**Bacillus subtilis mtlA, PTS system mannitol-specific EIICB component**

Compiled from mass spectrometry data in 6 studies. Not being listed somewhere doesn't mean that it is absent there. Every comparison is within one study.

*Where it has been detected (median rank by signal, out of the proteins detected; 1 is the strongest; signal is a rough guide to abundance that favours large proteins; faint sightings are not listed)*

cultured cells	rank 640 of 1800 (4 studies, 420 to 900)
pellicle biofilm	rank 1300 of 2500 (1 study)

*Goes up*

Bacillus subtilis PY79 cells with clean deletion of rsbRA-rsbS and all other stressosome components vs Bacillus subtilis PY79 wild-type cells; stressosome component deletion vs wild type, untreated: 1.5x (n=3)

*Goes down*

crude membrane fraction of Bacillus subtilis 168 carrying pRAG3::isaA grown in LB medium; subtilin-induced IsaA production (2 h) vs non-induced: quantified only in non-induced (n=3)
Bacillus subtilis PY79 wild-type cells; 3% ethanol (60 min) vs untreated: 2x (n=3)
Bacillus subtilis PY79 cells with clean deletion of rsbRA-rsbS and all other stressosome components; 3% ethanol (60 min) vs untreated, in stressosome deletion strain: 3.1x (n=3)
Bacillus subtilis PY79 cells with stop codons in rsbRA and rsbS and deletion of other stressosome components; 3% ethanol (60 min) vs untreated, in rsbRA/rsbS stop-codon strain: 3.4x (n=3)
pellicle biofilm of Bacillus subtilis NCIB 3610; 20 h vs 8 h of biofilm growth: 2.3x (n=3)